**R3HDM1 – R3H domain-containing protein 1 in Homo sapiens**

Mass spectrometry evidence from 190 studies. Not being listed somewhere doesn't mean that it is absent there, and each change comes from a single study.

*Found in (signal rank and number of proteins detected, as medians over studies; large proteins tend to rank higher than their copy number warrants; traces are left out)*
* vertebra bone marrow: no. 760 of 5400 (1 study)
* pelvis bone marrow: no. 820 of 5500 (1 study)
* vertebra: no. 1100 of 5700 (1 study)
* pelvis: no. 1200 of 5400 (1 study)
* skull bone marrow: no. 1600 of 4300 (1 study)
* hTERT RPE-1 cells: no. 2700 of 7800 (2 studies, 1100 to 4200)
* skull: no. 2200 of 5100 (1 study)
* NALM-6 cells: no. 2800 of 8100 (1 study)
* HCT-15 cells: no. 2500 of 5900 (2 studies)
* NCI-H929 cells: no. 3100 of 8500 (1 study)
* melanoma cells: no. 3100 of 7400 (1 study)
* GP2d cells: no. 2800 of 6200 (1 study)
* OPM-2 cells: no. 3300 of 8100 (1 study)
* KBM-7 cells: no. 3200 of 7500 (1 study)
* blastocyst: no. 2900 of 5800 (1 study)
* SW1990 cells: no. 3300 of 7000 (1 study)
* HaCaT cells: no. 3700 of 8400 (1 study)
* MM.1S cells: no. 3400 of 6900 (4 studies, 2300 to 4300)
* RC-K8 cells: no. 3600 of 7800 (1 study)
* GAMG cells: no. 3500 of 7000 (2 studies, 3400 to 3500)
* HFFF-TERT fibroblasts (Homo sapiens with Human betaherpesvirus 5): no. 3700 of 7800 (1 study)
* Kasumi-1 cells: no. 2700 of 4200 (1 study)
* HL-60 cells: no. 2900 of 4800 (2 studies, 2500 to 3300)
* T-ALL cells: no. 3600 of 7500 (1 study)
* cancer cell lines: no. 3600 of 7300 (1 study)
* RKO cells: no. 3600 of 7300 (3 studies, 3200 to 4900)
* SD-1 cells: no. 3200 of 5700 (1 study)
* embryonic stem cells: no. 4100 of 9000 (3 studies, 3800 to 5600)
* differentiated neural progenitor cells: no. 3300 of 5900 (1 study)
* T2 cells: no. 3000 of 4700 (1 study)
* JJN-3 cells: no. 4100 of 8400 (1 study)
* Ishikawa cells: no. 3700 of 6800 (1 study)
* CD34+ hematopoietic stem/progenitor cells: no. 3700 of 7000 (1 study)
* MDA-MB-468 cells: no. 4700 of 11000 (1 study)
* foreskin fibroblasts: no. 4300 of 9000 (1 study)
* DKFZ-BT40 cells: no. 3400 of 5600 (1 study)
* HepG2 cells: no. 4100 of 8200 (3 studies, 4100 to 5500)
* iPSC-derived cardiac cells: no. 3800 of 6800 (1 study)
* HEK293 cells: no. 4100 of 7900 (12 studies, middle half 3500 to 5700)
* SW620 cells: no. 3900 of 7200 (1 study)
* Jurkat cells: no. 4000 of 7500 (7 studies, 3300 to 5400)
* SUM159PT cells: no. 4000 of 7200 (1 study)
* cerebral organoids: no. 3500 of 5400 (1 study)
* MD55A3 cells: no. 4100 of 7700 (1 study)
* KG-1a cells: no. 3700 of 6000 (1 study)
* DKFZ-BT66 cells: no. 3600 of 5700 (1 study)
* RCC4 cells: no. 3800 of 6300 (1 study)
* Mast97 cells: no. 4500 of 8700 (1 study)
* iPSC-derived retinal pigment epithelium: no. 4300 of 7600 (1 study)
* A549 cells: no. 4400 of 7900 (5 studies, 3700 to 4700)
* GSC456 glioblastoma stem cells: no. 4200 of 7000 (1 study)
* Hs 578T cells: no. 3700 of 5500 (1 study)
* fibroblasts: no. 4300 of 7300 (1 study)
* A549 cells (Homo sapiens with Influenza A virus): no. 4700 of 8600 (1 study)
* U-87 MG cells: no. 4500 of 7900 (2 studies, 4000 to 4900)
* THP-1 cells: no. 4000 of 6300 (4 studies, 1800 to 4300)
* Ramos cells: no. 4100 of 6700 (2 studies, 3900 to 4300)
* induced pluripotent stem cells: no. 4400 of 7500 (4 studies, 1400 to 5300)
* HFFF-TERT fibroblasts (Homo sapiens with human cytomegalovirus): no. 3900 of 5800 (1 study)
* HEK293T cells: no. 4400 of 7600 (11 studies, middle half 3300 to 4900)
* fibroblasts (Homo sapiens with Murine respirovirus): no. 4400 of 7300 (1 study)
* KG-1 cells: no. 4000 of 6000 (1 study)
* SH-SY5Y cells: no. 4900 of 9000 (4 studies, 4300 to 5300)
* HEL92.1.7 cells: no. 3900 of 5800 (1 study)
* VL-17A cells: no. 4000 of 6100 (1 study)
* KYSE-270 cells: no. 4700 of 8300 (1 study)
* U-937 cells: no. 4000 of 5800 (3 studies, 2800 to 4800)
* MEG-01 cells: no. 4500 of 7400 (1 study)
* lymphoma cell lines: no. 5000 of 9100 (1 study)
* LP-1 cells: no. 4700 of 8100 (1 study)
* TIG-3 cells: no. 4300 of 6700 (1 study)
* MDA-MB-231 cells: no. 4200 of 6300 (2 studies, 1900 to 6500)
* MAST109 cells: no. 5000 of 8700 (1 study)
* HCT116 cells: no. 4800 of 8000 (6 studies, 3500 to 6000)
* Mono-Mac-6 cells: no. 4100 of 6000 (1 study)
* embryoid bodies: no. 4500 of 7200 (1 study)
* KCNR cells: no. 5000 of 8700 (1 study)
* MOLM-13 cells: no. 4400 of 6600 (2 studies, 2400 to 6300)
* mesenchymal stem cells: no. 4500 of 6900 (2 studies, 3700 to 5200)
* MEL202 R625G-DEG cells: no. 4800 of 7900 (1 study)
* Flp-In T-REx 293 cells: no. 4900 of 8300 (1 study)
* KM12 cells: no. 4400 of 6700 (1 study)
* MIA PaCa-2 cells: no. 4500 of 7000 (3 studies, 3200 to 4700)
* OCI-Ly1 cells: no. 4900 of 7900 (1 study)
* A549 cells (Homo sapiens with Simian adenovirus Y25 with Severe acute respiratory syndrome coronavirus 2): no. 4400 of 6400 (1 study)
* SK-N-BE(2) cells: no. 4800 of 7600 (1 study)
* EBC-1 cells: no. 4700 of 7100 (1 study)
* TT cells: no. 5100 of 8100 (1 study)
* LM2 cells: no. 4900 of 7400 (1 study)
* HT-29 cells: no. 5200 of 8300 (2 studies, 3900 to 6400)
* SU.86.86 cells: no. 5100 of 7900 (1 study)
* K562 cells: no. 4800 of 7100 (7 studies, 1500 to 5500)
* BT-549 cells: no. 4900 of 7500 (1 study)
* 1321N1 cells: no. 6000 of 11000 (1 study)
* MCF7 and T47D cells: no. 4900 of 7400 (1 study)
* LNCaP cells: no. 5400 of 8800 (1 study)
* MCF7 cells: no. 5200 of 8300 (5 studies, 3200 to 5400)
* A375 cells: no. 5500 of 9000 (1 study)
* THP-1 macrophages: no. 4900 of 7100 (1 study)
* Huh7 cells: no. 5800 of 9800 (3 studies, 5400 to 6000)
* COR-L24 cells: no. 5400 of 8500 (1 study)
* U2OS cells: no. 5300 of 8100 (4 studies, 4100 to 6900)
* HAP1 cells: no. 5000 of 7400 (6 studies, 4000 to 5700)
* PC-3 cells: no. 5600 of 9000 (1 study)
* PANC-1 cells: no. 5500 of 8600 (1 study)
* H441 cells: no. 5200 of 7700 (2 studies, 4900 to 5500)
* SNU-C5 cells: no. 5300 of 8000 (1 study)
* SK-MEL-28 cells: no. 6200 of 11000 (1 study)
* HT-1080 cells: no. 5600 of 8500 (2 studies, 5200 to 5900)
* SNU-C5 cells (Homo sapiens with Escherichia coli): no. 5800 of 9100 (1 study)
* BT-20 cells: no. 5500 of 8100 (1 study)
* LS180 cells: no. 6400 of 11000 (1 study)
* endothelial colony forming cells: no. 5600 of 8300 (1 study)
* prostate cancer cells: no. 6100 of 9600 (1 study)
* SW1463 cells: no. 5900 of 8600 (1 study)
* kidney tubular epithelial cells: no. 6100 of 9200 (1 study)
* cultured cancer cells: no. 5800 of 8300 (1 study)
* DLD-1 cells: no. 6300 of 9300 (2 studies, 6100 to 6600)
* Merkel cell carcinoma xenograft tumor (Homo sapiens with Mus musculus): no. 7200 of 11000 (1 study)
* iPSC-derived cardiomyocytes: no. 7400 of 11000 (1 study)

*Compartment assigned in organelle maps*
* nucleus: U2OS cells, CFBE41o- cells
* cytosol, including cytoskeleton: HCC827 cells

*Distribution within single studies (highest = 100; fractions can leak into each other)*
* haematopoietic and lymphoid cancer cell lines 100, autonomic ganglia cancer cell lines 73, prostate cancer cell lines 73, large intestine cancer cell lines 63, down to thyroid cancer cells 39
* pelvis 100, vertebra 91, skull 43
* SW1990 cells 100, PANC-1 cells 45, HPAC cells 20, MIA PaCa-2 cells 19, down to Panc 10.05 cells 2

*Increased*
* primary B cells isolated from human peripheral blood and cultured | EBV infection (4 days) vs uninfected | 1.5x (n=3)
* primary B cells isolated from human peripheral blood and cultured | EBV infection (7 days) vs uninfected | 1.5x (n=3)
* primary B cells isolated from human peripheral blood and cultured | EBV infection (14 days) vs uninfected | 1.5x (n=3)
* primary B cells isolated from human peripheral blood and cultured | EBV infection (28 days) vs uninfected | 1.6x (n=3)
* goblet cells of human colon organoids grown in vitro vs stem cells of human colon organoids grown in vitro | goblet cells vs stem cells | 3.7x (n=3)
* human induced pluripotent stem cells 201B7 vs human dermal fibroblasts HDF1388 in culture | iPSC 201B7 vs parental dermal fibroblasts | quantified only in iPSC (n=3)
* human induced pluripotent stem cells differentiated into keratinocytes in culture | passage 0 vs day 17 of differentiation | 2.1x (n=5)
* early-stage non-small cell lung cancer tumours | squamous cell carcinoma vs adenocarcinoma | 1.3x (n=32)
* human induced pluripotent stem cell-derived retinal pigment epithelium monolayers | 48 h after enzymatic dissociation vs undissociated monolayer | 1.4x (n=3)

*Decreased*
* BRAF-inhibitor-resistant human A375R melanoma cells selected with PLX4032 vs human A375 melanoma cells | BRAF-inhibitor-resistant A375R vs parental A375, both DMSO-treated | quantified only in A375 DMSO (n=4)
* human A549 lung adenocarcinoma cells | bleomycin (60 ug/mL, 72 h) vs DMSO control | 1.5x (n=5)
* human A549-ACE2 cells | DZNep vs vehicle, SARS-CoV infected | quantified only in SARS-CoV vehicle (n=4)
* 10-week cortical organoids differentiated from human induced pluripotent stem cells vs human induced pluripotent stem cells (UCLiOO017-A-1 line) | cortical organoids (IDMA medium) vs undifferentiated iPSCs | quantified only in iPSC (n=3)
* human GSC456 glioblastoma stem cells | YRDC knockdown vs control knockdown, both in high threonine medium | 1.4x (n=4)
* human HEK293T cells | chronic heat stress 39 °C for 1 day vs 37 °C, wild type | 1.7x (n=3)
* human HEK293T cells | miR-34a vs negative control siRNA | 1.3x (n=5)
* human HEK293T cells | MG132 vs DMSO in complete medium | 1.7x (n=4)
* human HEK293T cells | MG132 vs DMSO in cysteine-free medium | 1.6x (n=4)
* human HMC3 microglial cells | Torin2 (24 h) vs DMSO | 1.6x (n=3)
* induced hepatocytes differentiated from human iPSCs in culture vs human induced pluripotent stem cells | induced hepatocytes vs iPSCs, both control | quantified only in iPSC control (n=5)
* human iPSC-derived cells carrying doxycycline-inducible NGN2, cultured feeder-free | day 14 of neuronal induction vs undifferentiated iPSCs | 1.7x (n=3)
* human induced pluripotent stem cells differentiated into keratinocytes in culture | day 17 of differentiation vs day 0 | 3.2x (n=5)
* human KOLF2.1J iPSCs differentiated into neurons in culture | day 21 of neuronal differentiation vs undifferentiated iPSCs | 2.5x (n=5)
* human NGN3-inducible iPSC-derived neurons (NGN3m line) differentiated in culture | day 5 vs day 0 of doxycycline-induced NGN3 differentiation | quantified only in Day 0 (n=3)
* human NGN3-inducible iPSC-derived neurons (NGN3m line) differentiated in culture | day 5 vs day 3 of doxycycline-induced NGN3 differentiation | quantified only in Day 3 (n=3)
* human Ff-I01 iPSCs differentiated into hepatocyte-like cells in 2D culture | day 4 of differentiation vs day 0 iPSCs | 1.7x (n=2)
* human Ff-I01 iPSCs differentiated into hepatocyte-like cells in 2D culture | day 7 of differentiation vs day 0 iPSCs | 3.2x (n=3)
* human Ff-I01 iPSCs differentiated into hepatocyte-like cells in 2D culture | day 9 of differentiation vs day 0 iPSCs | 2.6x (n=3)
* human Ff-I01 iPSCs differentiated into hepatocyte-like cells in 2D culture | day 11 of differentiation vs day 0 iPSCs | 2.3x (n=3); this study has 3 more such comparisons
* human MOLM-14 acute myeloid leukemia cells | crenolanib plus HPI-1 combination vs DMSO control | 1.3x (n=3)
* human NCI-H1944 lung adenocarcinoma cells | IFN-γ (48 h) vs no IFN-γ, both with PTP4A1 siRNA | 1.5x (n=3)
* human PaTu-8902 pancreatic cancer cells | 500 nM brequinar (7 days) vs DMSO | 1.3x (n=3)
* human PaTu-8988T pancreatic cancer cells | 5 uM brequinar (24 h) vs DMSO | 1.4x (n=3)
* human ReNcell neural stem cells differentiated into neurons | day 8 vs day 0 of neuronal induction, 2D culture | 1.6x (n=2)
* human ReNcell neural stem cells differentiated into neurons | day 18 vs day 0 of neuronal induction, 2D culture | 1.3x (n=2)
* human SH-SY5Y neuroblastoma cells | differentiation for 10 days vs undifferentiated, wild type | 1.6x (n=3)
* human U937 promonocytic cells | DON plus prostratin vs untreated | 1.4x (n=3)

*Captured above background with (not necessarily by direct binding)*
* BioID proximity-labeling pull-downs from human Flp-In T-REx 293 cells | BirA-ADAR1 p150 vs BirA-GFP, untreated | quantified only in p150 untreated (n=3)
* BioID proximity-labeling pull-downs from human Flp-In T-REx 293 cells | BirA-ADAR1 p150 vs BirA-GFP, both interferon alpha 2a treated | quantified only in p150 IFN (n=3)
* anti-IGF2BP3 or control IgG immunoprecipitates from human HCT116 cells | anti-IGF2BP3 pull-down vs control IgG, DMSO vehicle | 30x (n=3)
* anti-IGF2BP3 or control IgG immunoprecipitates from human HCT116 cells | anti-IGF2BP3 pull-down vs control IgG, tunicamycin | 70x (n=3)
* streptavidin pull-downs of APEX2-labelled proteins from human HEK293 cells expressing APEX2-fused constructs | wild-type TTP-APEX2 pull-down vs GFP-APEX2 pull-down | 2.5x (n=3)
* streptavidin pull-downs of biotinylated proteins from human HEK293T cells expressing BioID-Myc constructs | BioID-Myc-EYA4 pull-down vs BioID-Myc alone | 5.4x (n=4)
* streptavidin pull-downs of APEX2-labelled proteins from doxycycline-induced human HEK293T cells expressing APEX2 fusion constructs | wild-type TTP-APEX2 pull-down vs GFP-APEX2 control | 2.8x (n=3)
* RNA-binding protein eRIC pull-downs from cultured patient-derived human osteosarcoma cells | UV crosslinked vs non-crosslinked | 2x (n=8)
* streptavidin pull-downs of APEX-biotinylated proteins from tetracycline-induced human U2OS cells under sodium arsenate stress | G3BP1-APEX vs NES-APEX pull-down, both with QUMA-1 and arsenate stress | 2.2x (n=4)
* streptavidin pull-downs of biotinylated proteins from human U87-MG cells expressing doxycycline-induced MX2 constructs with TurboID | MX2-TurboID fusion vs TurboID released from MX2 (T2A control), no interferon | 6.1x (n=4)
* streptavidin pull-downs of biotinylated proteins from human U87-MG cells expressing doxycycline-induced MX2 constructs with TurboID | MX2-TurboID fusion vs TurboID released from MX2 (T2A control), both infected with HSV-1 | 8.2x (n=4)

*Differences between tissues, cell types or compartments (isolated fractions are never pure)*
* Homo sapiens CD4+ T cells | membrane/organelle fraction vs cytosol, resting cells | 1.5x lower (n=3)
* Homo sapiens | RKO cells vs iPSCs | 1.6x higher (n=3)
* Homo sapiens | skull vs pelvis | 1.9x lower (n=15)
* Homo sapiens | skull vs vertebra | 2.1x lower (n=15)

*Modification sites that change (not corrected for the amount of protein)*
* S111 phosphorylation (Q15032): human BL-2 Burkitt lymphoma cells | 30 min anti-IgM stimulation vs unstimulated, both with DMSO solvent | 1.7x higher (n=2)
* S111 phosphorylation (Q15032): human cardiac myocytes (HCM) in culture | 10% serum (10 min) vs untreated | 1.6x higher (n=4)
* S111 phosphorylation (Q15032): human DLD-1 cells | 10% serum (10 min) vs untreated | 1.7x higher (n=4)
* S111 phosphorylation (Q15032): human HaCaT cells | 10% serum (10 min) vs untreated | 1.8x higher (n=4)
* S111 phosphorylation (Q15032): human OVCAR5 ovarian cancer cells | cisplatin for 24 h vs untreated, V5 control cells | 1.9x lower (n=4)
* S111 phosphorylation (Q15032): human OVCAR5 ovarian cancer cells | cisplatin for 24 h vs untreated, V5-CT45 cells | 3x lower (n=4)
* S111 phosphorylation (Q15032): human PANC-1 pancreatic carcinoma cells | vvDD-IL2 vaccinia virus infection vs mock | 1.5x lower (n=4)
* S138 phosphorylation (Q15032): human OVCAR5 ovarian cancer cells | cisplatin for 24 h vs untreated, V5-CT45 cells | 1.8x lower (n=4)
* S142 phosphorylation (Q15032): human OVCAR5 ovarian cancer cells | cisplatin for 24 h vs untreated, V5 control cells | 1.5x lower (n=4)
* S187 phosphorylation (Q15032): human OVCAR5 ovarian cancer cells | cisplatin for 24 h vs untreated, V5-CT45 cells | 3.6x lower (n=4)
* S261 phosphorylation (Q15032): human BL-2 Burkitt lymphoma cells | 30 min anti-IgM stimulation vs unstimulated, both with DMSO solvent | 2.7x lower (n=2)
* S261 phosphorylation (Q15032): human NCI-H358 lung cancer cells | MRTX1257 (72 h) vs DMSO | 1.4x lower (n=4)
* S262 phosphorylation (Q15032): human BL-2 Burkitt lymphoma cells | 30 min anti-IgM stimulation vs unstimulated, both with DMSO solvent | 3.5x lower (n=2)
* S262 phosphorylation (Q15032): human HaCaT cells | 10% serum (10 min) vs untreated | 2.2x higher (n=4)
* S262 phosphorylation (Q15032): human PANC-1 pancreatic carcinoma cells | vvDD-IL2 vaccinia virus infection vs mock | 1.5x lower (n=4)
* S282 phosphorylation (Q15032): human cardiac myocytes (HCM) in culture | 10% serum (10 min) vs untreated | 18x higher (n=4)
* S282 phosphorylation (Q15032): human OVCAR5 ovarian cancer cells | cisplatin for 24 h vs untreated, V5 control cells | 2.2x higher (n=4)
* S282 phosphorylation (Q15032): human OVCAR5 ovarian cancer cells | cisplatin for 24 h vs untreated, V5-CT45 cells | 2.7x higher (n=4)
* S282 phosphorylation (Q15032): human PANC-1 pancreatic carcinoma cells | vvDD-IL2 vaccinia virus infection vs mock | 1.4x lower (n=4)
* S299 phosphorylation (Q15032): human ML-1 cells | 10% serum (10 min) vs untreated | 27x higher (n=4)
* S302 phosphorylation (Q15032): human BL-2 Burkitt lymphoma cells | 30 min anti-IgM stimulation vs unstimulated, both with DMSO solvent | 1.9x lower (n=2)
* S302 phosphorylation (Q15032): human BT-474 cells | 10% serum (10 min) vs untreated | 7x lower (n=4)
* S302 phosphorylation (Q15032): human cardiac myocytes (HCM) in culture | 10% serum (10 min) vs untreated | 3x lower (n=4)
* S302 phosphorylation (Q15032): human ML-1 cells | 10% serum (10 min) vs untreated | 16x lower (n=4)
* S362 phosphorylation (Q15032): human BL-2 Burkitt lymphoma cells | 30 min anti-IgM stimulation vs unstimulated, both with DMSO solvent | 1.6x higher (n=2)
* S362 phosphorylation (Q15032): human cardiac myocytes (HCM) in culture | 10% serum (10 min) vs untreated | 1.8x higher (n=4)
* S362 phosphorylation (Q15032): human HaCaT cells | 10% serum (10 min) vs untreated | 2.1x higher (n=4)
* S381 phosphorylation (Q15032): human HaCaT cells | 10% serum (10 min) vs untreated | 2x higher (n=4)
* S381 phosphorylation (Q15032): human HMEC-1 microvascular endothelial cells | cardiac progenitor cell EVs (30 min) vs PBS | 1.5x lower (n=3)
* S381 phosphorylation (Q15032): human Jurkat T cells | activation for 18 h vs unstimulated | 1.8x lower (n=3)
* S381 phosphorylation (Q15032): human ML-1 cells | 10% serum (10 min) vs untreated | 1.7x higher (n=4)
* S381 phosphorylation (Q15032): human OVCAR5 ovarian cancer cells | cisplatin for 24 h vs untreated, V5 control cells | 1.9x lower (n=4)
* S381 phosphorylation (Q15032): human OVCAR5 ovarian cancer cells | cisplatin for 24 h vs untreated, V5-CT45 cells | 3x lower (n=4)
* S381 phosphorylation (Q15032): human retinal pigment epithelial cells | okadaic acid vs untreated | 1.4x lower (n=3)
* S381 phosphorylation (Q15032): human RPE1 epithelial cells | DYRK1B-SFB overexpression (doxycycline, 36 h) vs DYRK1B control line | 1.5x higher (n=2)
* S697 phosphorylation (H7C207): human coronary artery endothelial cells in culture | VEGFA (5 min) vs untreated | 3.3x higher (n=4)
* S884 phosphorylation (Q15032): human cardiac myocytes (HCM) in culture | 10% serum (10 min) vs untreated | 75x lower (n=4)
* S888 phosphorylation (Q15032): human cardiac myocytes (HCM) in culture | 10% serum (10 min) vs untreated | 67x lower (n=4)
* S973 phosphorylation (Q15032): human A549 cells | HBSS starvation (1 h) vs fed DMEM | 3.7x higher (n=6)
* S973 phosphorylation (Q15032): human BL-2 Burkitt lymphoma cells | 30 min anti-IgM stimulation vs unstimulated, both with DMSO solvent | 1.9x higher (n=2)
* S973 phosphorylation (Q15032): washed blood platelets from healthy adult volunteers | CRP-XL (10 µg/ml, 5 min) vs resting | 1.7x higher (n=5)
* S973 phosphorylation (Q15032): human BT-474 cells | 10% serum (10 min) vs untreated | 1.8x lower (n=4)
* S973 phosphorylation (Q15032): human cardiac myocytes (HCM) in culture | 10% serum (10 min) vs untreated | 1.6x higher (n=4)
* S973 phosphorylation (Q15032): human DLD-1 cells | 10% serum (10 min) vs untreated | 1.6x higher (n=4)
* S973 phosphorylation (Q15032): human HaCaT cells | 10% serum (10 min) vs untreated | 2.4x higher (n=4)
* S973 phosphorylation (Q15032): human OVCAR5 ovarian cancer cells | cisplatin for 24 h vs untreated, V5-CT45 cells | 2.5x lower (n=4)
* S973 phosphorylation (Q15032): human PANC-1 pancreatic carcinoma cells | vvDD-IL2 vaccinia virus infection vs mock | 1.4x lower (n=4)
* S973 phosphorylation (Q15032): human RPE1 epithelial cells | DYRK1B-SFB overexpression (doxycycline, 36 h) vs DYRK1B control line | 1.7x higher (n=2)
* T363 phosphorylation (Q15032): human RPE1 epithelial cells | DYRK1B-SFB overexpression (doxycycline, 36 h) vs DYRK1B control line | 1.6x higher (n=2)
* T974 phosphorylation (Q15032): human HaCaT cells | 10% serum (10 min) vs untreated | 4.6x higher (n=4)
* T974 phosphorylation (Q15032): human RPE1 epithelial cells | DYRK1B-SFB overexpression (doxycycline, 36 h) vs DYRK1B control line | 1.8x higher (n=2)
* Y309 phosphorylation (Q15032): human cardiac myocytes (HCM) in culture | 10% serum (10 min) vs untreated | 8.9x lower (n=4)